**AK2 Adenylate kinase 2, mitochondrial in Felis catus**

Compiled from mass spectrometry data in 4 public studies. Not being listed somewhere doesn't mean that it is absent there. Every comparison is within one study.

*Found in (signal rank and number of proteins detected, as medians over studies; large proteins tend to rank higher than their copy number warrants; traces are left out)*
renal cortex	#300 of 2600 (1 study)
renal medulla	#300 of 2400 (1 study)
oocytes	#360 of 3200 (1 study)
heart	#260 of 530 (1 study)
skeletal muscle	#1200 of 2100 (1 study)